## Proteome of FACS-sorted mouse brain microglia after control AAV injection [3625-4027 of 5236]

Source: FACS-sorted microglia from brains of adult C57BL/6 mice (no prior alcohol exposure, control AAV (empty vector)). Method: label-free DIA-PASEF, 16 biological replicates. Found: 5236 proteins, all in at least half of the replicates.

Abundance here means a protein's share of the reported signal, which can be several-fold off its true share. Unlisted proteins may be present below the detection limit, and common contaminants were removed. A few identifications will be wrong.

Rbx1 [P62878]: 28 ppm, detected in 12 of 16; Tmx2 [Q9D710]: 28 ppm; Gla [P51569]: 28 ppm; Dtx3l [Q3UIR3]: 28 ppm; Rnf14 [Q9JI90]: 28 ppm, detected in 15 of 16; Mrps22 [Q9CXW2]: 28 ppm; Ubr5 [Q80TP3]: 28 ppm; Rps24 [P62849]: 28 ppm; Dnajc19 [Q9CQV7]: 28 ppm, detected in 15 of 16; Hspa4l [P48722]: 28 ppm, detected in 15 of 16; Wdr89 [Q9D0R9]: 28 ppm; Klc4 [Q9DBS5]: 28 ppm; Ube4b [Q9ES00]: 27 ppm, detected in 15 of 16; Pacc1 [Q9D771]: 27 ppm, detected in 14 of 16.
Adar [Q99MU3]: 27 ppm; Ssu72 [Q9CY97]: 27 ppm; Znf710 [Q3U288]: 27 ppm, detected in 15 of 16; Samsn1 [P57725]: 27 ppm; Mms19 [Q9D071]: 27 ppm; Nufip2 [Q5F2E7]: 27 ppm; Wdr81 [Q5ND34]: 27 ppm; Cox7b [P56393]: 27 ppm, detected in 14 of 16; Lclat1 [Q3UN02]: 27 ppm, detected in 13 of 16; Ada [P03958]: 27 ppm; Abhd4 [Q8VD66]: 27 ppm; Atf2 [P16951]: 27 ppm; Mtmr9 [Q9Z2D0]: 27 ppm; Pls3 [Q99K51]: 27 ppm.
Aak1 [Q3UHJ0]: 27 ppm; Mrpl49 [Q9CQ40]: 27 ppm; Crmp1 [P97427]: 27 ppm; Rrp7a [Q9D1C9]: 27 ppm; Dctpp1 [Q9QY93]: 27 ppm, detected in 12 of 16; Nid1 [P10493]: 27 ppm, detected in 15 of 16; Ino80c [Q8BHA0]: 27 ppm; Galnt12 [Q8BGT9]: 27 ppm, detected in 13 of 16; Mapre3 [Q6PER3]: 27 ppm, detected in 12 of 16; Crtc1 [Q68ED7]: 27 ppm, detected in 14 of 16; Jade2 [Q6ZQF7]: 27 ppm; Hdhd5 [Q91WM2]: 27 ppm, detected in 15 of 16; Eif3m [Q99JX4]: 27 ppm; Fabp7 [P51880]: 27 ppm, detected in 15 of 16.
Tmem209 [Q8BRG8]: 27 ppm; Setd7 [Q8VHL1]: 27 ppm; Smad1/Smad5 [P70340]: 27 ppm, detected in 14 of 16; Tbcd [Q8BYA0]: 27 ppm; Scaf1 [Q5U4C3]: 27 ppm; Stub1 [Q9WUD1]: 27 ppm; Abcd2 [Q61285]: 27 ppm, detected in 15 of 16; Spast [Q9QYY8]: 27 ppm; Ing3 [Q8VEK6]: 27 ppm; Wrnip1 [Q91XU0]: 27 ppm; Il18 [P70380]: 27 ppm; Larp7 [Q05CL8]: 27 ppm; Eed [Q921E6]: 27 ppm; Zmym4 [A2A791]: 27 ppm.
Pus10 [Q9D3U0]: 27 ppm; Lama2 [Q60675]: 27 ppm, detected in 14 of 16; Amacr [O09174]: 27 ppm; Tlr13 [Q6R5N8]: 27 ppm, detected in 15 of 16; Mlx [O08609]: 27 ppm, detected in 15 of 16; Polr1f [Q78WZ7]: 27 ppm, detected in 11 of 16; Tle4 [Q62441]: 27 ppm; Trp53i11 [Q4QQM4]: 27 ppm, detected in 15 of 16; Wars2 [Q9CYK1]: 27 ppm; Mafk [Q61827]: 27 ppm; Pten [O08586]: 27 ppm; Snx29 [Q9D3S3]: 27 ppm; Crebbp [P45481]: 27 ppm; Poc5 [Q9DBS8]: 27 ppm.
Rufy3 [Q9D394]: 27 ppm; Znf22 [Q9ERU3]: 27 ppm; Rsl1d1 [Q8BVY0]: 27 ppm; Tdrkh [Q80VL1]: 27 ppm; Rrp15 [Q9CYX7]: 26 ppm, detected in 15 of 16; Ccdc180 [J3QNE4]: 26 ppm, detected in 9 of 16; Ube2r2 [Q6ZWZ2]: 26 ppm; C5ar1 [P30993]: 26 ppm, detected in 12 of 16; Dock1 [Q8BUR4]: 26 ppm; Tasor [Q69ZR9]: 26 ppm; Cog4 [Q8R1U1]: 26 ppm; Ric8a [Q3TIR3]: 26 ppm; Cdkal1 [Q91WE6]: 26 ppm; App [P12023]: 26 ppm.
Znf592 [Q8BHZ4]: 26 ppm; Riox1 [Q9JJF3]: 26 ppm; Ampd2 [Q9DBT5]: 26 ppm; Khdc4 [Q3TCX3]: 26 ppm; Cand2 [Q6ZQ73]: 26 ppm, detected in 13 of 16; Trpv2 [Q9WTR1]: 26 ppm; Gatc [Q8CBY0]: 26 ppm, detected in 14 of 16; Ndc1 [Q8VCB1]: 26 ppm; Nlrx1 [Q3TL44]: 26 ppm, detected in 15 of 16; Klf3 [Q60980]: 26 ppm, detected in 14 of 16; Ghitm [Q91VC9]: 26 ppm; Nfyb [P63139]: 26 ppm, detected in 15 of 16; Commd8 [Q9CZG3]: 26 ppm; Smpdl3b [P58242]: 26 ppm.
Gtf3c5 [Q8R2T8]: 26 ppm; Dcp1a [Q91YD3]: 26 ppm; Lair1 [Q8BG84]: 26 ppm, detected in 15 of 16; Mcmbp [Q8R3C0]: 26 ppm; Tmlhe [Q91ZE0]: 26 ppm, detected in 14 of 16; Cyp20a1 [Q8BKE6]: 26 ppm; Fahd1 [Q8R0F8]: 26 ppm; Zscan26 [Q5RJ54]: 26 ppm; Cx3cr1 [Q9Z0D9]: 26 ppm, detected in 11 of 16; Camk2g [Q923T9]: 26 ppm; Znf687 [Q9D2D7]: 26 ppm; N4bp2l1 [Q3V2Q8]: 26 ppm, detected in 14 of 16; Lage3 [Q9CR70]: 26 ppm, detected in 15 of 16; Arhgap5 [P97393]: 26 ppm.
Wdfy2 [Q8BUB4]: 26 ppm, detected in 14 of 16; Zbtb7a [O88939]: 26 ppm, detected in 14 of 16; 5730455P16Rik [J3KMQ6]: 26 ppm, detected in 15 of 16; Manba [Q8K2I4]: 26 ppm; Klc2 [O88448]: 26 ppm; Plcd1 [Q8R3B1]: 26 ppm; Cbx7 [Q8VDS3]: 26 ppm, detected in 13 of 16; Gk [Q64516]: 26 ppm; Col1a2 [Q01149]: 26 ppm, detected in 14 of 16; Wwp2 [Q9DBH0]: 26 ppm, detected in 15 of 16; Taf6 [Q62311]: 26 ppm; Znf263 [Q8CF60]: 26 ppm, detected in 15 of 16; Lig3 [P97386]: 26 ppm; Adap1 [E9PY16]: 26 ppm.
Terf2 [O35144]: 26 ppm; Frmd8 [Q3UFK8]: 26 ppm; Gpsm1 [Q6IR34]: 26 ppm, detected in 14 of 16; Mocs2 [Q9Z224]: 25 ppm, detected in 15 of 16; Tjp2 [Q9Z0U1]: 25 ppm; Setdb1 [O88974]: 25 ppm, detected in 14 of 16; Prune1 [Q8BIW1]: 25 ppm, detected in 15 of 16; Uvrag [Q8K245]: 25 ppm; Aldh1l2 [Q8K009]: 25 ppm; Nub1 [P54729]: 25 ppm; Anapc7 [Q9WVM3]: 25 ppm; Uprt [B1AVZ0]: 25 ppm; Mvb12a [Q78HU3]: 25 ppm, detected in 13 of 16; Mgat1 [P27808]: 25 ppm, detected in 12 of 16.
Tbc1d10a [P58802]: 25 ppm, detected in 14 of 16; Pus7 [Q91VU7]: 25 ppm, detected in 13 of 16; Ciao2a [Q9DCL2]: 25 ppm, detected in 15 of 16; Plaat3 [Q8R3U1]: 25 ppm, detected in 12 of 16; Plcl2 [Q8K394]: 25 ppm, detected in 15 of 16; Epn2 [Q8CHU3]: 25 ppm; Gpaa1 [Q9WTK3]: 25 ppm, detected in 14 of 16; Pm20d2 [A3KG59]: 25 ppm, detected in 12 of 16; Grwd1 [Q810D6]: 25 ppm; Sars2 [Q9JJL8]: 25 ppm, detected in 14 of 16; Osbpl1a [Q91XL9]: 25 ppm, detected in 12 of 16; Urod [P70697]: 25 ppm; Ints10 [Q8K2A7]: 25 ppm; B4galt4 [Q9JJ04]: 25 ppm, detected in 14 of 16.
Smpd4 [Q6ZPR5]: 25 ppm, detected in 15 of 16; Ube2a [Q9Z255]: 25 ppm, detected in 12 of 16; Dnmt1 [P13864]: 25 ppm; Fam117b [Q3U3E2]: 25 ppm, detected in 15 of 16; Tbc1d10b [Q8BHL3]: 25 ppm, detected in 14 of 16; Galnt2 [Q6PB93]: 25 ppm; Maip1 [Q8BHE8]: 25 ppm; Rab3gap1 [Q80UJ7]: 25 ppm; Lcmt1 [A0A0U1RNF2]: 25 ppm, detected in 15 of 16; Hepacam [Q640R3]: 25 ppm, detected in 15 of 16; Timm21 [Q8CCM6]: 25 ppm, detected in 14 of 16; Insrr [Q9WTL4]: 25 ppm, detected in 9 of 16; Cebpzos [Q8BTE5]: 25 ppm, detected in 15 of 16; Cul2 [Q9D4H8]: 25 ppm.
Nfkb2 [Q9WTK5]: 25 ppm; Sez6l2 [Q4V9Z5]: 25 ppm, detected in 15 of 16; Gpr107 [Q8BUV8]: 25 ppm, detected in 12 of 16; Man1b1 [A2AJ15]: 25 ppm; Rfc3 [Q8R323]: 25 ppm; Pold2 [O35654]: 25 ppm; Arhgef40 [Q3UPH7]: 25 ppm; Rrp1 [P56183]: 25 ppm; Fam177a1 [Q8BR63]: 25 ppm; Rwdd4 [Q9CPR1]: 25 ppm; Carhsp1 [Q9CR86]: 25 ppm; Camlg [P49070]: 25 ppm, detected in 13 of 16; Rasal3 [Q8C2K5]: 25 ppm, detected in 15 of 16; Gosr1 [O88630]: 25 ppm.
Cdc40 [Q9DC48]: 25 ppm, detected in 15 of 16; Armc8 [Q9DBR3]: 25 ppm; Cryzl2 [Q3UNZ8]: 25 ppm; Specc1l [Q2KN98]: 25 ppm; Hgh1 [Q8C3I8]: 25 ppm; Dhx30 [Q99PU8]: 25 ppm, detected in 13 of 16; Snapin [Q9Z266]: 25 ppm; Cep350 [E9Q309]: 25 ppm; Map1b [P14873]: 25 ppm; Dnttip1 [Q99LB0]: 25 ppm; Stx2 [Q00262]: 25 ppm; Nol9 [Q3TZX8]: 25 ppm; Setd3 [Q91WC0]: 25 ppm; Tfdp1 [Q08639]: 25 ppm, detected in 13 of 16.
Otud7b [B2RUR8]: 25 ppm; Vmp1 [Q99KU0]: 25 ppm; Cacul1 [Q8R0X2]: 25 ppm; Znf318 [Q99PP2]: 25 ppm; Rabggta [Q9JHK4]: 25 ppm; Usp15 [Q8R5H1]: 25 ppm; Gnl3 [Q8CI11]: 25 ppm; RO60 [O08848]: 25 ppm; Exoc2 [Q9D4H1]: 25 ppm; Xrcc1 [Q60596]: 24 ppm; Gbp2 [Q9Z0E6]: 24 ppm; Slc1a3 [P56564]: 24 ppm, detected in 13 of 16; Pum3 [Q8BKS9]: 24 ppm, detected in 13 of 16; Ago2 [Q8CJG0]: 24 ppm.
Spout1 [Q3UHX9]: 24 ppm; L2hgdh [Q91YP0]: 24 ppm, detected in 15 of 16; Kansl1 [Q80TG1]: 24 ppm, detected in 13 of 16; Selenoo [Q9DBC0]: 24 ppm; Srcap [A0A087WNL7]: 24 ppm; Exoc3 [Q6KAR6]: 24 ppm; Ttr [P07309]: 24 ppm, detected in 14 of 16; Usp48 [Q3V0C5]: 24 ppm; Sgf29 [Q9DA08]: 24 ppm; Zmynd11 [Q8R5C8]: 24 ppm; Kiaa0319l [Q8K135]: 24 ppm; Ptpmt1 [Q66GT5]: 24 ppm; Cdk5rap2 [Q8K389]: 24 ppm; Stab1 [Q8R4Y4]: 24 ppm, detected in 14 of 16.
Heatr1 [G3X9B1]: 24 ppm; Hfe [P70387]: 24 ppm, detected in 15 of 16; Med20 [Q9R0X0]: 24 ppm; Ccz1 [Q8C1Y8]: 24 ppm; Mllt1 [Q9ERL0]: 24 ppm; Osbpl2 [Q8BX94]: 24 ppm; Fam98c [E9PYD1]: 24 ppm; Men1 [O88559]: 24 ppm, detected in 14 of 16; Slc12a5 [Q91V14]: 24 ppm, detected in 13 of 16; Elk3 [P41971]: 24 ppm, detected in 13 of 16; 5031439G07Rik [B1APX2]: 24 ppm; Lyplal1 [Q3UFF7]: 24 ppm; Enpp6 [Q8BGN3]: 24 ppm, detected in 14 of 16; Pi4k2a [Q2TBE6]: 24 ppm, detected in 15 of 16.
Ubl3 [Q9Z2M6]: 24 ppm; Brpf1 [B2RRD7]: 24 ppm, detected in 15 of 16; Phf10 [Q9D8M7]: 24 ppm, detected in 15 of 16; Kdm5a [Q3UXZ9]: 24 ppm; Ttc4 [Q8R3H9]: 24 ppm; Ilvbl [Q8BU33]: 24 ppm; Rab22a [P35285]: 24 ppm; Fbxo6 [Q9QZN4]: 24 ppm, detected in 10 of 16; Prpf18 [Q8BM39]: 24 ppm, detected in 14 of 16; Sardh [Q99LB7]: 24 ppm, detected in 15 of 16; Rhot1 [Q8BG51]: 24 ppm; Kdm5c [P41230]: 24 ppm, detected in 15 of 16; Vrk2 [Q8BN21]: 24 ppm; Hectd1 [Q69ZR2]: 24 ppm.
Igtp [Q9DCE9]: 24 ppm; Tdrd7 [Q8K1H1]: 24 ppm; Cryab [P23927]: 24 ppm; Yipf3 [Q3UDR8]: 24 ppm; Trim65 [Q8BFW4]: 24 ppm; Samd1 [D3YXK1]: 24 ppm; Slx9 [P58468]: 24 ppm, detected in 15 of 16; Fbxl20 [Q9CZV8]: 24 ppm, detected in 14 of 16; Cc2d1a [Q8K1A6]: 24 ppm; Zfand6 [Q9DCH6]: 24 ppm; Acbd6 [Q9D061]: 24 ppm; A430005L14Rik [E9PUH0]: 24 ppm, detected in 14 of 16; Ptrh2 [Q8R2Y8]: 24 ppm, detected in 14 of 16; Nsd3 [Q6P2L6]: 24 ppm.
Dhx8 [A2A4P0]: 24 ppm; Ctc1 [Q5SUQ9]: 24 ppm; Rngtt [O55236]: 24 ppm; Hspb1 [P14602]: 23 ppm; Tlk1 [Q8C0V0]: 23 ppm; Golph3l [Q8R088]: 23 ppm; Plekhf2 [Q91WB4]: 23 ppm; Tradd [Q3U0V2]: 23 ppm; Brd9 [Q3UQU0]: 23 ppm; Phf14 [Q9D4H9]: 23 ppm; Mgat4a [Q812G0]: 23 ppm, detected in 15 of 16; Paxx [Q8K0Y7]: 23 ppm; Lipe [P54310]: 23 ppm, detected in 15 of 16; Abca1 [P41233]: 23 ppm.
Mcee [Q9D1I5]: 23 ppm; Zhx2 [Q8C0C0]: 23 ppm; Gab1 [Q9QYY0]: 23 ppm; Zfp91 [Q62511]: 23 ppm; Parp12 [Q8BZ20]: 23 ppm; Znf865 [Q3U3I9]: 23 ppm; Erlec1 [Q8VEH8]: 23 ppm; Vamp4 [O70480]: 23 ppm; Ctnna1 [P26231]: 23 ppm; Tatdn1 [Q6P8M1]: 23 ppm; Xlr [P05531]: 23 ppm, detected in 13 of 16; Gda [Q9R111]: 23 ppm; Rbpj [P31266]: 23 ppm; Msh6 [P54276]: 23 ppm.
Ctdspl2 [Q8BG15]: 23 ppm, detected in 15 of 16; Heatr5a [Q5PRF0]: 23 ppm, detected in 14 of 16; Med8 [Q9D7W5]: 23 ppm, detected in 13 of 16; Ppox [P51175]: 23 ppm; Smarcal1 [Q8BJL0]: 23 ppm; Atl2 [Q6PA06]: 23 ppm, detected in 15 of 16; Lag3 [Q61790]: 23 ppm, detected in 14 of 16; Myo1g [Q5SUA5]: 23 ppm; Mark2 [Q05512]: 23 ppm; Clpb [Q60649]: 23 ppm, detected in 15 of 16; Chkb [O55229]: 23 ppm, detected in 13 of 16; Rmnd1 [Q8CI78]: 23 ppm; Opa3 [Q505D7]: 23 ppm, detected in 11 of 16; Rbck1 [Q9WUB0]: 23 ppm.
Tcf12 [Q61286]: 23 ppm; Parp10 [Q8CIE4]: 23 ppm, detected in 14 of 16; Wdr36 [Q3TA68]: 23 ppm; Rabl6 [Q5U3K5]: 23 ppm, detected in 14 of 16; Tmem87a [Q8BXN9]: 23 ppm; Dock7 [Q8R1A4]: 23 ppm; Dgkz [Q80UP3]: 23 ppm; Fndc3b [Q6NWW9]: 23 ppm, detected in 15 of 16; Stard5 [Q9EPQ7]: 23 ppm; Reps1 [O54916]: 23 ppm; Tspan14 [Q8QZY6]: 23 ppm, detected in 14 of 16; Nckap5l [Q6GQX2]: 23 ppm, detected in 14 of 16; Gpr84 [Q8CIM5]: 23 ppm, detected in 9 of 16; Znf629 [Q6A085]: 23 ppm.
Zeb1 [Q64318]: 23 ppm, detected in 15 of 16; Ogfr [Q99PG2]: 23 ppm; Ttc33 [Q9D6K7]: 23 ppm; Polr3c [Q9D483]: 23 ppm; Cdk7 [Q03147]: 23 ppm; Alcam [Q61490]: 23 ppm, detected in 13 of 16; Otud4 [B2RRE7]: 23 ppm; Elp1 [Q7TT37]: 23 ppm; Syngr3 [Q8R191]: 23 ppm; Pagr1a [Q99L02]: 23 ppm; Arfgef1 [G3X9K3]: 23 ppm, detected in 14 of 16; Nbas [E9Q411]: 23 ppm, detected in 15 of 16; Rnf25 [Q9QZR0]: 23 ppm; Atg4b [Q8BGE6]: 22 ppm, detected in 11 of 16.
Cactin [Q9CS00]: 22 ppm; Sms [P97355]: 22 ppm; Mlxipl [Q99MZ3]: 22 ppm, detected in 15 of 16; Trim14 [Q8BVW3]: 22 ppm, detected in 15 of 16; Ehd1 [Q9WVK4]: 22 ppm; Ints4 [Q8CIM8]: 22 ppm; Mlf2 [Q99KX1]: 22 ppm, detected in 14 of 16; Uqcrq [Q9CQ69]: 22 ppm, detected in 13 of 16; Znf768 [Q8R0T2]: 22 ppm, detected in 13 of 16; Pofut2 [Q8VHI3]: 22 ppm, detected in 13 of 16; Mrps9 [Q9D7N3]: 22 ppm; Srpra [Q9DBG7]: 22 ppm, detected in 15 of 16; N4bp1 [Q6A037]: 22 ppm, detected in 14 of 16; Tfrc [Q62351]: 22 ppm, detected in 13 of 16.
Tubgcp2 [Q921G8]: 22 ppm, detected in 15 of 16; Tsr1 [Q5SWD9]: 22 ppm, detected in 13 of 16; Lgals8 [Q9JL15]: 22 ppm; Ikbkg [O88522]: 22 ppm; Sil1 [Q9EPK6]: 22 ppm; Kdm2a [P59997]: 22 ppm; Ikbkb [O88351]: 22 ppm; Uimc1 [Q5U5Q9]: 22 ppm, detected in 15 of 16; Dapp1 [Q9QXT1]: 22 ppm, detected in 15 of 16; Eif2b5 [Q8CHW4]: 22 ppm, detected in 15 of 16; Aimp2 [Q8R010]: 22 ppm, detected in 13 of 16; Nol11 [Q8BJW5]: 22 ppm; Bcan [Q61361]: 22 ppm, detected in 11 of 16; Abhd6 [Q8R2Y0]: 22 ppm.
Scrn2 [Q8VCA8]: 22 ppm, detected in 13 of 16; Mtus1 [Q5HZI1]: 22 ppm, detected in 14 of 16; Mfsd10 [Q9D2V8]: 22 ppm, detected in 15 of 16; Usp3 [Q91W36]: 22 ppm; Uncharacterized protein KIAA1143 homolog (Q8K039): 22 ppm; Ift22 [Q9DAI2]: 22 ppm; Wdr70 [Q3TWF6]: 22 ppm; Znf706 [Q9D115]: 22 ppm; Actr10 [Q9QZB7]: 22 ppm; Hspa14 [Q99M31]: 22 ppm; Cwf19l2 [Q8BG79]: 22 ppm; Fgf2 [P15655]: 22 ppm, detected in 13 of 16; Mrps26 [Q80ZS3]: 22 ppm; Agl [F8VPN4]: 22 ppm, detected in 15 of 16.
Vti1a [O89116]: 22 ppm, detected in 14 of 16; Tgoln1 [Q62313]: 22 ppm; Pde12 [Q3TIU4]: 22 ppm; Pfkfb3 [A2AUP1]: 22 ppm, detected in 15 of 16; Rras [P10833]: 22 ppm; Mrpl37 [Q921S7]: 22 ppm; Cul4a [Q3TCH7]: 22 ppm; Serf2 [P84102]: 22 ppm, detected in 14 of 16; Atad2b [E9Q166]: 22 ppm; Fbxo2 [Q80UW2]: 22 ppm; Pigt [Q8BXQ2]: 22 ppm; Secisbp2l [Q6A098]: 22 ppm, detected in 13 of 16; Gsk3a [Q2NL51]: 22 ppm; Bicd2 [Q921C5]: 22 ppm.
Ccm2 [Q8K2Y9]: 22 ppm, detected in 11 of 16; Cib1 [Q9Z0F4]: 22 ppm, detected in 15 of 16; Clic4 [Q9QYB1]: 22 ppm; Mcu [Q3UMR5]: 22 ppm, detected in 12 of 16; Whr1 [Q9JHN8]: 22 ppm, detected in 15 of 16; Zkscan3 [Q91VW9]: 22 ppm; Rbm15b [Q6PHZ5]: 22 ppm, detected in 15 of 16; Serhl [Q9EPB5]: 22 ppm; Qrsl1 [Q9CZN8]: 22 ppm; Cdk6 [Q64261]: 22 ppm, detected in 15 of 16; Sh2b2 [Q9JID9]: 22 ppm, detected in 15 of 16.